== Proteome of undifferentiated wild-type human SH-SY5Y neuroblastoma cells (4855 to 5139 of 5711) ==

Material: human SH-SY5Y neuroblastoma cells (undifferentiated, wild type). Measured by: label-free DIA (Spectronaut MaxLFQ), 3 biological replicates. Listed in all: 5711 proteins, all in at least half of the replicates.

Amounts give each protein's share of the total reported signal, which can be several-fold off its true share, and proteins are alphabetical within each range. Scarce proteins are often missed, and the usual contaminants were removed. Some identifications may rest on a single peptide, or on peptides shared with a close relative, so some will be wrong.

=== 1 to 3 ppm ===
* ACAP2 (Arf-GAP with coiled-coil, ANK repeat and PH domain-containing protein 2) [Q15057]
* ACBD7 (Acyl-CoA-binding domain-containing protein 7) [Q8N6N7]
* ACSF3 (Malonate--CoA ligase ACSF3, mitochondrial) [Q4G176]
* ADAM17 (Disintegrin and metalloproteinase domain-containing protein 17) [P78536]
* AIF1L (Allograft inflammatory factor 1-like) [Q9BQI0]
* AIRIM (AFG2-interacting ribosome maturation factor) [Q9NX04]
* AK4 (Adenylate kinase 4, mitochondrial) [P27144]
* AKAP17A (A-kinase anchor protein 17A) [Q02040]
* AKAP5 (A-kinase anchor protein 5) [P24588]
* ALDH1A3 (Retinaldehyde dehydrogenase 3) [P47895]
* ALG13 (UDP-N-acetylglucosamine transferase subunit ALG13) [Q9NP73]
* ALG2 (Alpha-1,3/1,6-mannosyltransferase ALG2) [Q9H553]
* ALG3 (Dol-P-Man:Man(5)GlcNAc(2)-PP-Dol alpha-1,3-mannosyltransferase) [Q92685]
* ANKIB1 (Ankyrin repeat and IBR domain-containing protein 1) [Q9P2G1]
* ANKZF1 (tRNA endonuclease ANKZF1) [Q9H8Y5]
* APIP (Methylthioribulose-1-phosphate dehydratase) [Q96GX9]
* ARFGAP3 (ADP-ribosylation factor GTPase-activating protein 3) [Q9NP61]
* ARHGAP19 (Rho GTPase-activating protein 19) [Q14CB8]
* ARHGAP5 (Rho GTPase-activating protein 5) [Q13017]
* ARHGEF6 (Rho guanine nucleotide exchange factor 6) [Q15052]
* ARL5B (ADP-ribosylation factor-like protein 5B) [Q96KC2]
* ATG12 (Ubiquitin-like protein ATG12) [O94817]
* ATN1 (Atrophin-1) [P54259]
* AURKAIP1 (Small ribosomal subunit protein mS38) [Q9NWT8]
* B3GALT6 (Beta-1,3-galactosyltransferase 6) [Q96L58]
* BABAM1 (BRISC and BRCA1-A complex member 1) [Q9NWV8]
* BAD (Bcl2-associated agonist of cell death) [Q92934]
* BBLN (Bublin coiled-coil protein) [Q9BUW7]
* BECN1 (Beclin-1) [Q14457]
* BIRC2 (Baculoviral IAP repeat-containing protein 2) [Q13490]
* BNIP3L (BCL2/adenovirus E1B 19 kDa protein-interacting protein 3-like) [O60238]
* BOD1 (Biorientation of chromosomes in cell division protein 1) [Q96IK1]
* BORCS7 (BLOC-1-related complex subunit 7) [Q96B45]
* BRPF1 (Peregrin) [P55201]
* C1orf174 (UPF0688 protein C1orf174) [Q8IYL3]
* C1orf52 (UPF0690 protein C1orf52) [Q8N6N3]
* CACUL1 (CDK2-associated and cullin domain-containing protein 1) [Q86Y37]
* CARD9 (Caspase recruitment domain-containing protein 9) [Q9H257]
* CASKIN2 (Caskin-2) [Q8WXE0]
* CBFA2T2 (Protein CBFA2T2) [O43439]
* CCDC59 (Thyroid transcription factor 1-associated protein 26) [Q9P031]
* CCDC91 (Coiled-coil domain-containing protein 91) [Q7Z6B0]
* CCND1 (G1/S-specific cyclin-D1) [P24385]
* CDCA5 (Sororin) [Q96FF9]
* CDK5RAP2 (CDK5 regulatory subunit-associated protein 2) [Q96SN8]
* CDKAL1 (Threonylcarbamoyladenosine tRNA methylthiotransferase) [Q5VV42]
* CDKN1B (Cyclin-dependent kinase inhibitor 1B) [P46527]
* CDKN2A (Cyclin-dependent kinase inhibitor 2A) [P42771]
* CENPH (Centromere protein H) [Q9H3R5]
* CENPU (Centromere protein U) [Q71F23]
* CFAP99 (Cilia- and flagella-associated protein 99) [D6REC4]
* CHAF1A (Chromatin assembly factor 1 subunit A) [Q13111]
* CHCHD2P9/CHCHD2 (Putative coiled-coil-helix-coiled-coil-helix domain-containing protein CHCHD2P9, mitochondrial) [Q5T1J5]
* CHD9 (Chromodomain-helicase-DNA-binding protein 9) [Q3L8U1]
* CHPF (Chondroitin sulfate synthase 2) [Q8IZ52]
* CMTM4 (CKLF-like MARVEL transmembrane domain-containing protein 4) [Q8IZR5]
* COA1 (Cytochrome c oxidase assembly factor 1 homolog) [Q9GZY4]
* COA7 (Cytochrome c oxidase assembly factor 7) [Q96BR5]
* COL5A1 (Collagen alpha-1(V) chain) [P20908]
* COL6A1 (Collagen alpha-1(VI) chain) [P12109]
* COMMD8 (COMM domain-containing protein 8) [Q9NX08]
* COQ7 (NADPH-dependent 3-demethoxyubiquinone 3-hydroxylase, mitochondrial) [Q99807]
* CTBS (Di-N-acetylchitobiase) [Q01459]
* CTH (Cystathionine gamma-lyase) [P32929]
* CYB5R4 (Cytochrome b5 reductase 4) [Q7L1T6]
* DACH2 (Dachshund homolog 2) [Q96NX9]
* DCP1B (mRNA-decapping enzyme 1B) [Q8IZD4]
* DDX19B (ATP-dependent RNA helicase DDX19B) [Q9UMR2]
* DEFB130B/DEFB130A (Beta-defensin 130B) [P0DP73]
* DENND4C (DENN domain-containing protein 4C) [Q5VZ89]
* DGLUCY (D-glutamate cyclase, mitochondrial) [Q7Z3D6]
* DNAH5 (Dynein axonemal heavy chain 5) [Q8TE73]
* DNAJB5 (DnaJ homolog subfamily B member 5) [O75953]
* DNAJC30 (DnaJ homolog subfamily C member 30, mitochondrial) [Q96LL9]
* DNASE2 (Deoxyribonuclease-2-alpha) [O00115]
* DNLZ (DNL-type zinc finger protein) [Q5SXM8]
* DPH6 (Diphthine--ammonia ligase) [Q7L8W6]
* DPY19L4 (Probable C-mannosyltransferase DPY19L4) [Q7Z388]
* DUS3L (tRNA-dihydrouridine(47) synthase [NAD(P)(+)]-like) [Q96G46]
* EFNB2 (Ephrin-B2) [P52799]
* EIF2AK3 (Eukaryotic translation initiation factor 2-alpha kinase 3) [Q9NZJ5]
* EIF2AK4 (eIF-2-alpha kinase GCN2) [Q9P2K8]
* ELP6 (Elongator complex protein 6) [Q0PNE2]
* ENO3 (Beta-enolase) [P13929]
* ESS2 (Splicing factor ESS-2 homolog) [Q96DF8]
* FAM117B (Protein FAM117B) [Q6P1L5]
* FAM171A2 (Protein FAM171A2) [A8MVW0]
* FAM221A (Protein FAM221A) [A4D161]
* FAM234A (Protein FAM234A) [Q9H0X4]
* FBXO30 (F-box only protein 30) [Q8TB52]
* FCHO2 (F-BAR domain only protein 2) [Q0JRZ9]
* FDX1 (Adrenodoxin, mitochondrial) [P10109]
* FEZ2 (Fasciculation and elongation protein zeta-2) [Q9UHY8]
* FKBP11 (Peptidyl-prolyl cis-trans isomerase FKBP11) [Q9NYL4]
* FKBP14 (Peptidyl-prolyl cis-trans isomerase FKBP14) [Q9NWM8]
* FLT1 (Vascular endothelial growth factor receptor 1) [P17948]
* FSAF1 (40S small subunit processome assembly factor 1) [Q8NDD1]
* GALNT13 (Polypeptide N-acetylgalactosaminyltransferase 13) [Q8IUC8]
* GATA2 (Endothelial transcription factor GATA-2) [P23769]
* GMEB1 (Glucocorticoid modulatory element-binding protein 1) [Q9Y692]
* GNL2 (Nucleolar GTP-binding protein 2) [Q13823]
* GNPDA2 (Glucosamine-6-phosphate deaminase 2) [Q8TDQ7]
* GOLGA4 (Golgin subfamily A member 4) [Q13439]
* GOLGA5 (Golgin subfamily A member 5) [Q8TBA6]
* GOLT1B (Vesicle transport protein GOT1B) [Q9Y3E0]
* GPATCH8 (G patch domain-containing protein 8) [Q9UKJ3]
* GRK6 (G protein-coupled receptor kinase 6) [P43250]
* GRPEL2 (GrpE protein homolog 2, mitochondrial) [Q8TAA5]
* GTF2H4 (General transcription factor IIH subunit 4) [Q92759]
* GTPBP2 (GTP-binding protein 2) [Q9BX10]
* HACL1 (2-hydroxyacyl-CoA lyase 1) [Q9UJ83]
* HAUS5 (HAUS augmin-like complex subunit 5) [O94927]
* HEATR5B (HEAT repeat-containing protein 5B) [Q9P2D3]
* HECTD3 (E3 ubiquitin-protein ligase HECTD3) [Q5T447]
* HECTD4 (Isoform of Q9Y4D8, Probable E3 ubiquitin-protein ligase HECTD4) [A0A804HJX8]
* HLCS (Biotin--protein ligase) [P50747]
* HMG20B (SWI/SNF-related matrix-associated actin-dependent regulator of chromatin subfamily E member 1-related) [Q9P0W2]
* HS2ST1 (Heparan sulfate 2-O-sulfotransferase 1) [Q7LGA3]
* HUS1 (Checkpoint protein HUS1) [O60921]
* ICA1 (Islet cell autoantigen 1) [Q05084]
* IFT140 (Intraflagellar transport protein 140 homolog) [Q96RY7]
* IKBKG (NF-kappa-B essential modulator) [Q9Y6K9]
* INCENP (Inner centromere protein) [Q9NQS7]
* IP6K1 (Inositol hexakisphosphate kinase 1) [Q92551]
* IRS2 (Insulin receptor substrate 2) [Q9Y4H2]
* ITCH (E3 ubiquitin-protein ligase Itchy homolog) [Q96J02]
* JAM2 (Junctional adhesion molecule B) [P57087]
* KATNA1 (Katanin p60 ATPase-containing subunit A1) [O75449]
* KDELR1 (ER lumen protein-retaining receptor 1) [P24390]
* KDM2A (Lysine-specific demethylase 2A) [Q9Y2K7]
* KDM5C (Lysine-specific demethylase 5C) [P41229]
* KDM6A (Isoform of O15550, Lysine-specific demethylase 6A) [A0A087X0R0]
* KIAA0319L (Dyslexia-associated protein KIAA0319-like protein) [Q8IZA0]
* KIAA2013 (Uncharacterized protein KIAA2013) [Q8IYS2]
* KLHL42 (Kelch-like protein 42) [Q9P2K6]
* KNSTRN (Small kinetochore-associated protein) [Q9Y448]
* LACTB (Serine beta-lactamase-like protein LACTB, mitochondrial) [P83111]
* LGMN (Legumain) [Q99538]
* LONP2 (Lon protease homolog 2, peroxisomal) [Q86WA8]
* LPIN1 (Phosphatidate phosphatase LPIN1) [Q14693]
* MAPDA (N6-Methyl-AMP deaminase) [Q6DHV7]
* MARVELD1 (MARVEL domain-containing protein 1) [Q9BSK0]
* MB21D2 (Nucleotidyltransferase MB21D2) [Q8IYB1]
* MCAT (Malonyl-CoA-acyl carrier protein transacylase, mitochondrial) [Q8IVS2]
* MED21 (Mediator of RNA polymerase II transcription subunit 21) [Q13503]
* MGA (MAX gene-associated protein) [Q8IWI9]
* MGAT5 (Alpha-1,6-mannosylglycoprotein 6-beta-N-acetylglucosaminyltransferase A) [Q09328]
* MICOS10 (MICOS complex subunit MIC10) [Q5TGZ0]
* MLYCD (Malonyl-CoA decarboxylase, mitochondrial) [O95822]
* MRPL33 (Large ribosomal subunit protein bL33m) [O75394]
* MT-CO3 (Cytochrome c oxidase subunit 3) [P00414]
* MT-CYB (Cytochrome b) [P00156]
* MT-ND6 (NADH-ubiquinone oxidoreductase chain 6) [P03923]
* MTIF2 (Translation initiation factor IF-2, mitochondrial) [P46199]
* MTMR1 (Phosphatidylinositol-3-phosphate phosphatase MTMR1) [Q13613]
* MTX3 (Metaxin-3) [Q5HYI7]
* NARF (Nuclear prelamin A recognition factor) [Q9UHQ1]
* NAXD (ATP-dependent (S)-NAD(P)H-hydrate dehydratase) [Q8IW45]
* NCOA6 (Nuclear receptor coactivator 6) [Q14686]
* NDUFAB1 (Acyl carrier protein, mitochondrial) [O14561]
* NECTIN2 (Nectin-2) [Q92692]
* NEIL2 (Endonuclease 8-like 2) [Q969S2]
* NEMP1 (Nuclear envelope integral membrane protein 1) [O14524]
* NEO1 (Neogenin) [Q92859]
* NFIA (Nuclear factor 1 A-type) [Q12857]
* NKX2-8/NKX2-2 (Homeobox protein Nkx-2.8) [O15522]
* NLRX1 (NLR family member X1) [Q86UT6]
* NMRAL1 (NmrA-like family domain-containing protein 1) [Q9HBL8]
* NPY (Pro-neuropeptide Y) [P01303]
* NRBF2 (Nuclear receptor-binding factor 2) [Q96F24]
* OCC1 (Overexpressed in colon carcinoma 1 protein) [Q8TAD7]
* OPTN (Optineurin) [Q96CV9]
* OTUD4 (OTU domain-containing protein 4) [Q01804]
* PACC1 (Proton-activated chloride channel) [Q9H813]
* PBX2 (Pre-B-cell leukemia transcription factor 2) [P40425]
* PCBD2 (Pterin-4-alpha-carbinolamine dehydratase 2) [Q9H0N5]
* PCDH9 (Protocadherin-9) [Q9HC56]
* PCDHB14 (Protocadherin beta-14) [Q9Y5E9]
* PCGF6 (Polycomb group RING finger protein 6) [Q9BYE7]
* PDE3A (cGMP-inhibited 3',5'-cyclic phosphodiesterase 3A) [Q14432]
* PDGFRB (Platelet-derived growth factor receptor beta) [P09619]
* PDZD11 (PDZ domain-containing protein 11) [Q5EBL8]
* PEG10 (Retrotransposon-derived protein PEG10) [Q86TG7]
* PFKFB2 (6-phosphofructo-2-kinase/fructose-2,6-bisphosphatase 2) [O60825]
* PGM2L1 (Glucose 1,6-bisphosphate synthase) [Q6PCE3]
* PHKA1 (Phosphorylase b kinase regulatory subunit alpha, skeletal muscle isoform) [P46020]
* PIP5K1A (Phosphatidylinositol 4-phosphate 5-kinase type-1 alpha) [Q99755]
* PITHD1 (PITH domain-containing protein 1) [Q9GZP4]
* PLCD4 (1-phosphatidylinositol 4,5-bisphosphate phosphodiesterase delta-4) [Q9BRC7]
* PLEKHJ1 (Pleckstrin homology domain-containing family J member 1) [Q9NW61]
* PLK1 (Serine/threonine-protein kinase PLK1) [P53350]
* PLPP6 (Polyisoprenoid diphosphate/phosphate phosphohydrolase PLPP6) [Q8IY26]
* POLA2 (DNA polymerase alpha subunit B) [Q14181]
* PPFIA3 (Liprin-alpha-3) [O75145]
* PPP1R13L (RelA-associated inhibitor) [Q8WUF5]
* PRXL2B (Isoform of Q8TBF2, Prostamide/prostaglandin F synthase) [A0A0A0MRV4]
* PTPRA (Receptor-type tyrosine-protein phosphatase alpha) [P18433]
* RAB12 (Ras-related protein Rab-12) [Q6IQ22]
* RAB31 (Ras-related protein Rab-31) [Q13636]
* RAB6B (Ras-related protein Rab-6B) [Q9NRW1]
* RANBP6 (Ran-binding protein 6) [O60518]
* RAPGEF2 (Rap guanine nucleotide exchange factor 2) [Q9Y4G8]
* RBPMS (RNA-binding protein with multiple splicing) [Q93062]
* RCCD1 (RCC1 domain-containing protein 1) [A6NED2]
* REEP4 (Receptor expression-enhancing protein 4) [Q9H6H4]
* REPIN1 (DNA-binding protein REPIN1) [Q9BWE0]
* RETSAT (All-trans-retinol 13,14-reductase) [Q6NUM9]
* RFLNB (Refilin-B) [Q8N5W9]
* RMC1 (Regulator of MON1-CCZ1 complex) [Q96DM3]
* ROR1 (Inactive tyrosine-protein kinase transmembrane receptor ROR1) [Q01973]
* RRM2B (Ribonucleoside-diphosphate reductase subunit M2 B) [Q7LG56]
* RRP36 (Ribosomal RNA processing protein 36 homolog) [Q96EU6]
* S100A4 (Protein S100-A4) [P26447]
* SBF1 (Myotubularin-related protein 5) [O95248]
* SBNO2 (Protein strawberry notch homolog 2) [Q9Y2G9]
* SDSL (Serine dehydratase-like) [Q96GA7]
* SEMA4C (Semaphorin-4C) [Q9C0C4]
* SETD2 (Histone-lysine N-methyltransferase SETD2) [Q9BYW2]
* SGF29 (SAGA-associated factor 29) [Q96ES7]
* SIRT6 (NAD-dependent protein deacylase sirtuin-6) [Q8N6T7]
* SLC25A46 (Mitochondrial outer membrane protein SLC25A46) [Q96AG3]
* SLC33A1 (Acetyl-coenzyme A transporter 1) [O00400]
* SLC35B1 (Solute carrier family 35 member B1) [P78383]
* SLC35E1 (Solute carrier family 35 member E1) [Q96K37]
* SLC35F5 (Solute carrier family 35 member F5) [Q8WV83]
* SLC38A1 (Sodium-coupled neutral amino acid symporter 1) [Q9H2H9]
* SLC38A7 (Sodium-coupled neutral amino acid transporter 7) [Q9NVC3]
* SMAP2 (Stromal membrane-associated protein 2) [Q8WU79]
* SMCR8 (Guanine nucleotide exchange protein SMCR8) [Q8TEV9]
* SMG1 (Serine/threonine-protein kinase SMG1) [Q96Q15]
* SMG5 (Nonsense-mediated mRNA decay factor SMG5) [Q9UPR3]
* SMG6 (Telomerase-binding protein EST1A) [Q86US8]
* SMG7 (Nonsense-mediated mRNA decay factor SMG7) [Q92540]
* SMYD5 (Protein-lysine N-trimethyltransferase SMYD5) [Q6GMV2]
* SNAP25 (Synaptosomal-associated protein 25) [P60880]
* SNUPN (Snurportin-1) [O95149]
* SNX15 (Sorting nexin-15) [Q9NRS6]
* SORL1 (Sortilin-related receptor) [Q92673]
* SOS1 (Son of sevenless homolog 1) [Q07889]
* SRCAP (Helicase SRCAP) [Q6ZRS2]
* SSBP2 (Single-stranded DNA-binding protein 2) [P81877]
* STAMBPL1 (AMSH-like protease) [Q96FJ0]
* SUN2 (SUN domain-containing protein 2) [Q9UH99]
* TADA3 (Transcriptional adapter 3) [O75528]
* TAF12 (Transcription initiation factor TFIID subunit 12) [Q16514]
* TAF2 (Transcription initiation factor TFIID subunit 2) [Q6P1X5]
* TAF5L (TAF5-like RNA polymerase II p300/CBP-associated factor-associated factor 65 kDa subunit 5L) [O75529]
* TAOK3 (Serine/threonine-protein kinase TAO3) [Q9H2K8]
* TATDN3 (Deoxyribonuclease TATDN3) [Q17R31]
* TBC1D9 (TBC1 domain family member 9) [Q6ZT07]
* TDP2 (Tyrosyl-DNA phosphodiesterase 2) [O95551]
* TGFBRAP1 (Transforming growth factor-beta receptor-associated protein 1) [Q8WUH2]
* TGS1 (Trimethylguanosine synthase) [Q96RS0]
* THADA (tRNA (32-2'-O)-methyltransferase regulator THADA) [Q6YHU6]
* TLK2 (Serine/threonine-protein kinase tousled-like 2) [Q86UE8]
* TMEM106B (Transmembrane protein 106B) [Q9NUM4]
* TMEM181 (Transmembrane protein 181) [Q9P2C4]
* TMEM35B (Transmembrane protein 35B) [Q8NCS4]
* TMEM41B (Transmembrane protein 41B) [Q5BJD5]
* TMEM87B (Transmembrane protein 87B) [Q96K49]
* TMF1 (TATA element modulatory factor) [P82094]
* TNRC6C/TNRC6A (Trinucleotide repeat-containing gene 6C protein) [Q9HCJ0]
* TRADD (Tumor necrosis factor receptor type 1-associated DEATH domain protein) [Q15628]
* TRAM1 (Translocating chain-associated membrane protein 1) [Q15629]
* TRAPPC13 (Trafficking protein particle complex subunit 13) [A5PLN9]
* TSPAN8 (Tetraspanin-8) [P19075]
* TUBGCP6 (Gamma-tubulin complex component 6) [Q96RT7]
* TUT1 (Speckle targeted PIP5K1A-regulated poly(A) polymerase) [Q9H6E5]
* UBP1 (Upstream-binding protein 1) [Q9NZI7]
* UEVLD (Ubiquitin-conjugating enzyme E2 variant 3) [Q8IX04]
* UMAD1 (UBAP1-MVB12-associated (UMA)-domain containing protein 1) [C9J7I0]
* UNG (Uracil-DNA glycosylase) [P13051]
* UTP11 (Probable U3 small nucleolar RNA-associated protein 11) [Q9Y3A2]
* VPS37A (Vacuolar protein sorting-associated protein 37A) [Q8NEZ2]
* WDR47 (WD repeat-containing protein 47) [O94967]
* WDR81 (WD repeat-containing protein 81) [Q562E7]
* YEATS2 (YEATS domain-containing protein 2) [Q9ULM3]
* YIPF3 (Protein YIPF3) [Q9GZM5]
* YIPF6 (Protein YIPF6) [Q96EC8]
* ZCRB1 (Zinc finger CCHC-type and RNA-binding motif-containing protein 1) [Q8TBF4]
* ZFAND6 (AN1-type zinc finger protein 6) [Q6FIF0]
* ZFYVE19 (Abscission/NoCut checkpoint regulator) [Q96K21]
* ZNF22 (Zinc finger protein 22) [P17026]
* ZNF592 (Zinc finger protein 592) [Q92610]
* ZNG1F/ZNG1C/ZNG1E/… (Zinc-regulated GTPase metalloprotein activator 1F) [Q4V339]